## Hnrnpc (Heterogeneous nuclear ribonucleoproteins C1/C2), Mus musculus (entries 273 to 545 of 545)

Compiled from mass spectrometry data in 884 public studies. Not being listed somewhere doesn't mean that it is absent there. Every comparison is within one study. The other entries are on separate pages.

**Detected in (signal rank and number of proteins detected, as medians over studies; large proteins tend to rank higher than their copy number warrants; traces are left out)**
cochlea | rank 370 of 1300 (1 study)
muscle | rank 610 of 3500 (2 studies, 450 to 760)
mini-oocytes | rank 800 of 6000 (1 study)
pancreatic beta cells | rank 540 of 2700 (2 studies, 500 to 580)
dentate gyrus | rank 640 of 3800 (2 studies, 420 to 860)
ear dermis | rank 460 of 2000 (1 study)
kidney abscess (Mus musculus with Staphylococcus aureus) | rank 480 of 2100 (1 study)
intestinal smooth muscle | rank 330 of 960 (1 study)
sciatic nerve | rank 780 of 5500 (6 studies, 420 to 1600)
cecal submucosal edema | rank 480 of 2100 (1 study)
intestinal juice | rank 210 of 370 (1 study)
MC3T3 cells | rank 240 of 480 (1 study)
liver | rank 760 of 4600 (92 studies, middle half 590 to 950)
Renca cells | rank 340 of 920 (1 study)
pericytes | rank 800 of 5000 (1 study)
kidney tubules | rank 880 of 6100 (2 studies, 800 to 960)
epididymal white adipose tissue | rank 840 of 5500 (4 studies, 540 to 1100)
8-cell embryo | rank 500 of 1900 (4 studies, 320 to 590)
seminal vesicle | rank 270 of 560 (1 study)
kidney | rank 780 of 4600 (29 studies, middle half 500 to 980)
synovial fluid | rank 520 of 2000 (1 study)
circle of Willis | rank 750 of 4000 (1 study)
brown adipose tissue | rank 800 of 4500 (10 studies, middle half 680 to 1100)
superior mesenteric artery | rank 600 of 2400 (1 study)
type II pneumocytes | rank 500 of 1600 (1 study)
oocytes and preimplantation embryos | rank 640 of 2600 (1 study)
brain interstitial fluid | rank 280 of 510 (1 study)
muscle-tendon junction | rank 730 of 3400 (1 study)
oocytes | rank 750 of 3600 (5 studies, 57 to 1600)
C2C12 myoblasts | rank 520 of 1700 (1 study)
diaphragm | rank 980 of 6100 (1 study)
dorsal root ganglion macrophages | rank 550 of 1900 (1 study)
right atrium | rank 960 of 5500 (2 studies, 920 to 1000)
aorta | rank 700 of 2800 (6 studies, 530 to 880)
RAW264.7 cells (Mus musculus with Streptococcus suis) | rank 710 of 2800 (1 study)
left atrium | rank 980 of 5300 (2 studies, 950 to 1000)
nucleus accumbens | rank 590 of 1900 (3 studies, 540 to 2200)
heart | rank 850 of 3800 (28 studies, middle half 650 to 1200)
hepatocytes | rank 880 of 3900 (5 studies, 380 to 1600)
spinal cord | rank 810 of 3300 (6 studies, 490 to 1000)
hypothalamus | rank 1000 of 5000 (8 studies, middle half 780 to 1300)
LSK hematopoietic stem and progenitor cells | rank 580 of 1500 (1 study)
4-cell embryo | rank 610 of 1700 (4 studies, 530 to 760)
embryonic heart ventricle | rank 330 of 500 (1 study)
cortex | rank 760 of 2500 (3 studies, 680 to 780)
bone marrow-derived macrophages (Mus musculus with Mycobacterium avium) | rank 700 of 2100 (1 study)
granulosa cells | rank 890 of 3200 (1 study)
heart left ventricle | rank 950 of 3500 (6 studies, 280 to 1700)
right ventricle | rank 1100 of 4800 (4 studies, 940 to 2200)
cardiac endothelial cells | rank 760 of 2100 (1 study)
cornea (Mus musculus with Homo sapiens) | rank 480 of 830 (1 study)
cardiomyocytes | rank 710 of 1800 (3 studies, 560 to 750)
extensor digitorum longus muscle | rank 980 of 3400 (2 studies, 940 to 1000)
skeletal muscle | rank 1000 of 3500 (14 studies, middle half 850 to 1300)
ventral tegmental area | rank 960 of 3200 (1 study)
aortic arch | rank 760 of 1900 (2 studies, 490 to 1000)
mammary xenograft tumor (Homo sapiens with Mus musculus) | rank 1600 of 8100 (1 study)
heart infarct border zone | rank 970 of 2900 (1 study)
tibialis anterior muscle | rank 980 of 3000 (1 study)
quadriceps muscle | rank 1200 of 4000 (3 studies, 1100 to 1200)
cerebrospinal fluid | rank 830 of 2000 (2 studies, 560 to 1100)
soleus muscle | rank 1200 of 4200 (7 studies, 940 to 1600)
kidney cortex | rank 770 of 1700 (2 studies, 630 to 910)
2-cell embryo | rank 840 of 1800 (2 studies, 590 to 1100)
midbrain | rank 1400 of 5100 (1 study)
1-cell embryo | rank 900 of 2000 (2 studies, 700 to 1100)
left ventricle | rank 1400 of 4700 (6 studies, 940 to 1800)
medial prefrontal cortex | rank 1000 of 2400 (1 study)
lens fiber cells | rank 980 of 2300 (1 study)
flexor digitorum brevis muscle | rank 840 of 1700 (1 study)
KP-1 cells | rank 1300 of 3600 (1 study)
gastrocnemius muscle | rank 1300 of 3800 (4 studies, 1100 to 1600)
urine | rank 940 of 2000 (1 study)
metaphase II oocytes | rank 860 of 1600 (1 study)
bEnd.3 cells | rank 1600 of 5300 (2 studies, 280 to 2900)
bronchoalveolar lavage fluid | rank 970 of 1900 (2 studies, 340 to 1600)
cortico-hippocampal neurons | rank 1400 of 3800 (1 study)
Purkinje cells | rank 1200 of 2600 (1 study)
ascites | rank 950 of 1500 (2 studies, 650 to 1300)
rectus femoris muscle | rank 1300 of 2700 (1 study)
primary hepatocytes | rank 1800 of 4900 (2 studies, 1100 to 2600)
sperm | rank 1800 of 4200 (3 studies, 1300 to 3100)
saliva | rank 1400 of 2700 (1 study)
reticulocytes | rank 1300 of 1900 (1 study)
blood plasma | rank 1500 of 2400 (1 study)
full-grown oocytes | rank 2200 of 4200 (1 study)
cultured hippocampal neurons | rank 2400 of 4400 (1 study)
alveolar macrophages | rank 2500 of 4000 (1 study)

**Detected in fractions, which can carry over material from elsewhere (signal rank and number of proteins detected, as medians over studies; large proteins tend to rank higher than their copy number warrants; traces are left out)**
pluripotent stem cells, chromatin | rank 13 of 5600 (1 study)
iKras PDAC cells, RNA-bound proteins (OOPS interface) | rank 16 of 2200 (1 study)
hepatic stellate cells, membranes | rank 25 of 3900 (1 study)
forebrain excitatory neurons, nucleus | rank 23 of 2100 (1 study)
embryonic stem cells, chromatin | rank 31 of 3400 (6 studies, 15 to 390)
dental epithelium, cytoplasm | rank 17 of 790 (1 study)
embryonic stem cells, nucleus | rank 41 of 4200 (3 studies, 28 to 320)
early differentiated embryonic stem cells, chromatin | rank 48 of 4200 (1 study)
mesothelial cells, membranes | rank 59 of 6000 (1 study)
pachytene/diplotene/diakinesis spermatocytes, chromatin | rank 36 of 2000 (1 study)
leptotene/zygotene spermatocytes, chromatin | rank 35 of 1700 (1 study)
C2C12 cells, nucleus | rank 70 of 5800 (1 study)
embryonic stem cells, nuclear extract | rank 56 of 3200 (2 studies, 50 to 61)
epiblast stem cells, chromatin | rank 62 of 4000 (1 study)
Neuro-2a cells, insoluble fraction | rank 29 of 800 (1 study)
embryonic stem cells, acid-extracted histones | rank 30 of 720 (2 studies, 12 to 48)
embryonic fibroblasts, chromatin gradient fraction 2 | rank 51 of 1900 (1 study)
bone marrow, membranes | rank 120 of 8500 (1 study)
brain, RNA-bound proteins (XRNAX) | rank 36 of 670 (1 study)
brain, nucleus | rank 19 of 150 (1 study)
pancreas, extracellular matrix-enriched fraction | rank 58 of 1200 (1 study)
retina outer nuclear layer, outer nuclear layer | rank 96 of 3200 (1 study)
embryonic fibroblasts, chromatin gradient fraction 3 | rank 54 of 990 (1 study)
retina, membranes | rank 120 of 4200 (1 study)
pancreas, soluble fraction | rank 120 of 4000 (1 study)
embryonic stem cells, mitotic chromosomes | rank 120 of 3100 (1 study)
brain microvessels, microvascular fragments | rank 230 of 9100 (1 study)
liver, extracellular matrix | rank 140 of 2800 (1 study)
cytotoxic T cells, culture medium | rank 97 of 1000 (1 study)
bone marrow-derived dendritic cells, phagosomes | rank 160 of 2300 (1 study)
Engelbreth-Holm-Swarm sarcoma, extracellular matrix | rank 140 of 1600 (1 study)
stem cells, chromatin | rank 230 of 4300 (1 study)
small intestinal epithelial cells, membranes | rank 280 of 6400 (1 study)
dental epithelium, nucleus | rank 160 of 2000 (1 study)
prostate dorsolateral lobe, extracellular matrix | rank 140 of 1200 (1 study)
embryonic fibroblasts, chromatin gradient fraction 4 | rank 180 of 1900 (1 study)
neocortex, polysomes | rank 190 of 2000 (1 study)
cortical cultures, culture medium | rank 220 of 2500 (1 study)
cortical cultures, culture medium (Mus musculus with Human alphaherpesvirus 1) | rank 230 of 2600 (1 study)
bone marrow neutrophils, neutrophil extracellular traps | rank 320 of 4600 (1 study)
heart, decellularized extracellular matrix | rank 250 of 2600 (1 study)
bone marrow neutrophils, neutrophil extracellular traps (Mus musculus with SFTS virus) | rank 330 of 4200 (1 study)
brain, ribosomes | rank 100 of 340 (1 study)
primary hepatocytes, culture medium | rank 320 of 2900 (1 study)
spinal cord, insoluble fraction | rank 380 of 3800 (1 study)
MH-S cells, extracellular vesicles | rank 420 of 4300 (1 study)
SCLC cells, extracellular vesicles | rank 320 of 2300 (1 study)
embryonic fibroblasts, culture medium | rank 320 of 2300 (2 studies, 160 to 480)
hepatic stellate cells, cytosol | rank 380 of 3100 (1 study)
cancer-associated fibroblasts, culture medium | rank 400 of 3400 (1 study)
neocortex, 80S ribosomes | rank 340 of 2200 (1 study)
liver, nuclear extract | rank 580 of 6500 (1 study)
spleen, integral membranes | rank 340 of 2200 (1 study)
8661 pancreatic cancer cells, culture medium | rank 380 of 2600 (1 study)
MIN6 cells, culture medium | rank 260 of 1100 (1 study)
embryonic stem cells, cytosol | rank 470 of 3300 (1 study)
kidney, nuclear extract | rank 690 of 7200 (1 study)
pancreatic cancer cells, culture medium | rank 440 of 2800 (1 study)
liver, post-nuclear supernatant | rank 520 of 3800 (1 study)
Tm1 cells, culture medium | rank 260 of 940 (1 study)
splenic dendritic cells, intracellular compartment | rank 330 of 1500 (1 study)
gonadal white adipocytes, culture medium | rank 720 of 6900 (1 study)
brain, synaptoneurosomes | rank 570 of 4300 (1 study)
cortical neurons, membranes | rank 390 of 1900 (1 study)
bone marrow, cytoplasm | rank 750 of 7300 (1 study)
lung, insoluble fraction | rank 410 of 2000 (1 study)
bone marrow c-Kit+ cells, culture medium | rank 310 of 1000 (1 study)
MC38 cells, culture medium | rank 400 of 1800 (1 study)
small intestinal epithelial cells, cytosol | rank 680 of 4900 (1 study)
splenic dendritic cells, plasma membrane | rank 360 of 1400 (1 study)
cerebral cortex, synaptoneurosomes | rank 910 of 8600 (1 study)
heart left ventricle, soluble fraction | rank 610 of 3800 (1 study)
fibroblasts, culture medium | rank 440 of 1900 (2 studies, 200 to 680)
lung, nuclear extract | rank 930 of 7400 (1 study)
heart, membranes | rank 760 of 4900 (1 study)
cortical neuron soma, soma | rank 840 of 5800 (1 study)
testis, 80S ribosomes | rank 410 of 1400 (1 study)
mesothelial cells, cytosol | rank 730 of 4200 (1 study)
lung, soluble fraction | rank 490 of 1900 (1 study)
brain endothelial cells, extracellular vesicles | rank 810 of 4900 (1 study)
reprogrammed hepatocytes, culture medium | rank 480 of 1700 (1 study)
brown adipose tissue, mitochondria | rank 780 of 4300 (1 study)
tail tendon, soluble fraction | rank 610 of 2600 (1 study)
retina photoreceptor segments, photoreceptor segments | rank 670 of 3000 (1 study)
iKras PDAC cells, OOPS organic phase | rank 650 of 2800 (1 study)
T-cell blasts, T-cell immunological synaptosomes | rank 720 of 3300 (1 study)
GT1-7 cells, mitochondria | rank 740 of 3400 (1 study)
J774 macrophages, light membranes | rank 800 of 3100 (1 study)
liver, membranes | rank 860 of 3500 (1 study)
cerebellum, synaptic membranes | rank 830 of 3000 (1 study)
9091 pancreatic cancer cells, culture medium | rank 800 of 2700 (1 study)
T-cell blasts, exosomes | rank 880 of 3100 (1 study)
gastrocnemius muscle, soluble fraction | rank 1100 of 4300 (1 study)
C2C12 cells, cytoplasm | rank 1900 of 6900 (1 study)
cerebral cortex, cytosol | rank 2200 of 8200 (1 study)
striatum, synaptosomes | rank 2200 of 7800 (1 study)

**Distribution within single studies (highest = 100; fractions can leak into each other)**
blastocyst 100, morula 32, 4-cell embryo 11, 2-cell embryo 11, down to metaphase II oocytes 5
right atrium 100, left atrium 85, left ventricle 32, right ventricle 15
spleen 100, cerebellum 60, telencephalon 49, lung 46, down to skeletal muscle 31
intestinal crypt (Paneth cell-enriched) 100, intestinal villus 78, intestinal smooth muscle 45
spleen 100, thymus 86, lung 34, kidney 29
blastocyst 100, morula 55, 8-cell embryo 43, MII oocytes 22, down to late 2-cell embryo 17
microglia 100, cultured microglia 43, BV-2 cells 25
spleen 100, large intestine 98, bone marrow 94, liver 81, down to skeletal muscle 34
paw skin 100, dorsal root ganglion 82, dorsal spinal cord 44, sciatic nerve 17
fractions of neural stem cells: nucleus 100, whole 12, cytosol 8
rod photoreceptors 100, retina 92, cone photoreceptors 44
fractions of 4T1 cells: large extracellular vesicles 100, small extracellular vesicles 84, 2800 g pellet 71, blebbisomes 57, down to motile vesicles 14

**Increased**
8-cell embryo vs 4-cell embryo [mouse oocytes and preimplantation embryos]: 2.2x (n=3)
trametinib plus nintedanib (7 days) vs untreated [secreted proteins in concentrated culture supernatant of mouse 9091 pancreatic cancer cells]: 1.7x (n=3)
5 days after Trypanosoma brucei brucei infection vs before infection, in haptoglobin-knockout mice [blood plasma of haptoglobin-knockout mice]: 2.9x (n=4)
neonatal vs normal-hearing adult [cochleae of male BALB/c mice vs cochleae of adult male BALB/c mice]: 3.4x (n=3)
lysolecithin lesion at 7 dpi vs no injection [corpus callosum of mice]: 3.3x (n=4)
lysolecithin lesion at 14 dpi vs no injection [corpus callosum of mice]: 2.3x (n=5)
CYLD-deficient vs wild-type, day 3 of reprogramming [mouse embryonic fibroblasts and early iPSC colonies during reprogramming with Yamanaka factors]: 1.5x (n=3)
CYLD-deficient vs wild-type, day 4 of reprogramming [mouse embryonic fibroblasts and early iPSC colonies during reprogramming with Yamanaka factors]: 1.9x (n=3)
4 weeks high-fat diet then 4 weeks chow vs 8 weeks regular chow [epididymal visceral white adipose tissue of mice]: 1.6x (n=5)
unilateral ureteral obstruction vs sham operation [kidney of adult mice]: 2.2x (n=5)
MYC-driven hepatocellular carcinoma (MYC on) vs normal liver (MYC off) [liver of LAP-tTA/tetO-MYC mice]: 6.5x (n=9)
hepatocyte-specific Atg7 knockout vs control [cytoplasmic fraction of livers from 3-month-old C57BL/6 mice]: 4.3x
4T1 tumor-bearing sham-irradiated vs non-tumor-bearing control [lungs of adult female Balb/c mice]: 2.7x (n=4)
osmotic stress (sucrose 450 mosm/L, 24 h) vs control medium, both mock transfected [mouse embryonic fibroblast (MEF) cells]: 1.8x (n=5)
osmotic stress (sucrose 450 mosm/L, 24 h) vs control medium, both Bpgm knockdown [mouse embryonic fibroblast (MEF) cells]: 1.7x (n=5)
4F mini-oocytes (day 21) vs in vivo fully grown oocytes [oocyte-like cells (mini-oocytes) induced in culture from mouse embryonic stem cells vs fully grown oocytes collected from ovaries of mice]: 6.8x (n=3)
8F mini-oocytes (day 21) vs in vivo fully grown oocytes [oocyte-like cells (mini-oocytes) induced in culture from mouse embryonic stem cells vs fully grown oocytes collected from ovaries of mice]: 6.9x (n=3)
morula vs 8-cell embryo [mouse oocytes and pre-implantation embryos, zona pellucida removed]: 3x (n=2)
24 h 2D culture of primary hepatocytes vs whole liver [primary hepatocytes isolated from liver of adult male C57BL/6NTac mice and 2D-cultured vs liver of adult male C57BL/6NTac mice]: 1.7x (n=8)
DMXAA (4 h) vs DMSO [serum-free conditioned medium of mouse RAW264.7 macrophage cells]: 2x (n=3)
IFN-γ activation vs resting [phagosomes isolated from RAW264.7 mouse macrophages]: 2x (n=3)
Pkp2 conditional knockout vs control [right ventricle of mice]: 2.5x (n=5)
corneal abrasion (18 h) vs basal, in Pax6+/- mutant mice [tears of adult male mice]: 1.7x (n=5)

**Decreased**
Myc knockout vs control [splenic follicular B cells from mice, sorted and activated in culture with anti-IgM and IL-4 for 24 h]: 1.7x (n=3)
Compound 27 Elovl1 inhibitor (7 days) vs vehicle [membrane fraction of bone marrow cells from INR leukemic mice co-cultured with bone marrow endothelial cells]: 2x (n=3)
cycloheximide (12 h) vs untreated (12 h) [cultured early preimplantation embryos of mice]: 1.8x (n=2)
Ctu1 knockout vs control, both with 50 nM rapamycin [mouse EPP2 pancreatic cancer cells with doxycycline-induced Cas9]: 1.8x (n=5)
Elp3 knockout vs control, both with 50 nM rapamycin [mouse EPP2 pancreatic cancer cells with doxycycline-induced Cas9]: 1.7x (n=5)
50 nM rapamycin (40 h) vs DMSO in Ctu1 knockout cells [mouse EPP2 pancreatic cancer cells with doxycycline-induced Cas9]: 1.9x (n=5)
50 nM rapamycin (40 h) vs DMSO in Elp3 knockout cells [mouse EPP2 pancreatic cancer cells with doxycycline-induced Cas9]: 1.6x (n=5)
4 weeks vs 1 week of age [kidney of C57BL/6J mice]: 1.8x (n=10)
Slc33a1 knockout with empty vector vs Slc33a1 cDNA add-back [Slc33a1 knockout KPK mouse lung cancer cells]: 1.4x (n=3)
postnatal day 1 vs embryonic day 15.5, wild type [whole lenses of postnatal day 1 C57BL/6J mice vs whole lenses of embryonic day 15.5 C57BL/6J mice]: 1.4x (n=3)
32 °C vs 37 °C, both in 350 mOsm/l medium [quiescent primary lung fibroblasts from mice, grown to confluence in culture]: 1.5x (n=2)
lorlatinib vs DMSO [mouse lung tumor-derived cells expressing Eml4-Alk variant 3]: 1.9x (n=4)
day 21 vs day 7 of osteogenic differentiation [matrix vesicles isolated from extracellular matrix of MC3T3-E1 mouse osteoblast cultures]: 2.2x (n=3)
postnatal day 5 vs day 2 [oocytes isolated from mouse ovaries]: 1.8x (n=6)
postnatal day 15 vs day 10 [oocytes isolated from mouse ovaries]: 2.6x (n=6)
postnatal day 21 vs day 15 [oocytes isolated from mouse ovaries]: 2.3x (n=6)
beta-cell Atg7 knockout vs littermate control [islets of Langerhans from young adult mice]: 1.3x (n=3)

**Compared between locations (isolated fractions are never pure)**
MoVes vs small EVs [extracellular vesicles from mouse 4T1 breast cancer cells]: 5.5x lower (n=3)
MoVes vs large EVs [extracellular vesicles from mouse 4T1 breast cancer cells]: 8.5x lower (n=3)
isolated brain endothelial cells vs full brain tissue [Mus musculus]: 5.5x higher (n=4)
cerebellum vs hippocampus, males [Mus musculus synaptic membranes]: 9.2x higher (n=4)
cerebellum vs frontal cortex [Mus musculus]: 1.5x higher (n=8)
dentate gyrus granule cells vs CA pyramidal cells [Mus musculus]: 2.3x higher (n=2)
dorsal spinal cord vs dorsal root ganglia [Mus musculus]: 1.9x lower (n=6)
nuclear extract vs cytosolic fraction [fractions of E14 mouse embryonic stem cells]: 4.2x higher (n=2)
crypt region (Paneth cell-enriched) vs smooth muscle [laser-capture microdissected regions of mouse small intestine]: 2.1x higher (n=3)
left atrium vs left ventricle [heart tissue of mice]: 2.6x higher (n=3)
lung vs liver [Mus musculus membranes]: 6.4x higher (n=3)
lung vs liver, ZT7 [Mus musculus nuclear extract]: 2.2x lower (n=3)
nucleus vs whole cell input [mouse neural stem cells]: 8.7x higher (n=4)
nucleus vs cytosol [mouse neural stem cells]: 13x higher (n=4)
outer nuclear layer vs photoreceptor segments, in control mice [Mus musculus]: 8.3x higher (n=6)
right atrium vs right ventricle [heart tissue of mice]: 5.3x higher (n=3)
TIS vs parental cell lysate [Mus musculus T-cell blasts]: 10x lower (n=3)
exosomes vs parental cell lysate [Mus musculus T-cell blasts]: 3.2x lower (n=3)
exosomes vs parental cell lysate [Mus musculus T-cell blasts]: 4.4x lower (n=3)

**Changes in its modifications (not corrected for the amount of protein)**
S113 phosphorylation (Q9Z204): 30 min of epiblast-like cell induction vs untreated [mouse embryonic stem cells (E14TG2a) differentiated towards epiblast-like cells]: quantified only in 30 min (n=4)
S115 phosphorylation (Q9Z204): 30 min of epiblast-like cell induction vs untreated [mouse embryonic stem cells (E14TG2a) differentiated towards epiblast-like cells]: 3.9x higher (n=4)
S162 phosphorylation (Q9Z204): pilocarpine-induced status epilepticus vs mock treatment, both 4 h after, diazepam given to both [hippocampus of adult male C57BL/6N mice]: 3.7x higher (n=4)
S162 phosphorylation (Q9Z204): pilocarpine-induced status epilepticus vs mock treatment, both 24 h after, diazepam given to both [hippocampus of adult male C57BL/6N mice]: 1.6x higher (n=4)
S183 phosphorylation (Q9Z204): pilocarpine-induced status epilepticus vs mock treatment, both 4 h after, diazepam given to both [hippocampus of adult male C57BL/6N mice]: 2.4x higher (n=4)
S214 phosphorylation (Q9Z204): human ULK1 re-expression vs vector control, both starved in HBSS [ULK1/ULK2 double knockout mouse embryonic fibroblasts]: 15x higher (n=5)
S229 phosphorylation (Q9Z204): quizartinib (24 h) vs untreated [mouse Ba/F3 cells expressing FLT3-ITD with the insertion in the juxtamembrane domain]: 2x lower (n=4)
S229 phosphorylation (Q9Z204): etoposide (0.5 µM, 4 h) vs untreated [mouse embryonic stem cells grown in SILAC medium]: 2.3x lower (n=2)
S229 phosphorylation (Q9Z204): day 3 vs day 1 after plating, wild-type Erk1 [mouse NIH3T3 cell clones stably expressing human Erk1]: 4.2x lower (n=3)
S229 phosphorylation (Q9Z204): day 3 vs day 1 after plating, Erk1 R84H [mouse NIH3T3 cell clones stably expressing human Erk1]: 2.1x lower (n=3)
S232 phosphorylation (Q9Z204): EPO vs untreated, wild-type JAK2 [mouse Ba/F3 pro-B cells expressing JAK2]: 2.6x lower (n=4)
S232 phosphorylation (Q9Z204): ruxolitinib and EPO vs EPO alone, wild-type JAK2 [mouse Ba/F3 pro-B cells expressing JAK2]: 2.4x higher (n=4)
S232 phosphorylation (Q9Z204): day 3 vs day 1 after plating, wild-type Erk1 [mouse NIH3T3 cell clones stably expressing human Erk1]: 4x higher (n=3)
S241 phosphorylation (Q9Z204): MEK inhibitor vs DMSO [mouse Ba/F3 pro-B cells expressing JAK2 V617F]: 1.7x higher (n=4)
S246 phosphorylation (Q9Z204): Ybx1 shRNA knockdown vs non-targeting shRNA [mouse Ba/F3 pro-B cells expressing JAK2 V617F]: 2.5x higher (n=4)
S247 phosphorylation (Q9Z204): JAK2 V617F vs wild-type JAK2, both untreated [mouse Ba/F3 pro-B cells expressing JAK2]: quantified only in V617F untreated (n=4)
S247 phosphorylation (Q9Z204): EPO vs untreated, wild-type JAK2 [mouse Ba/F3 pro-B cells expressing JAK2]: quantified only in WT EPO (n=4)
S3 phosphorylation (Q9Z204): etoposide (0.5 µM, 4 h) vs untreated [mouse embryonic stem cells grown in SILAC medium]: 1.7x lower (n=2)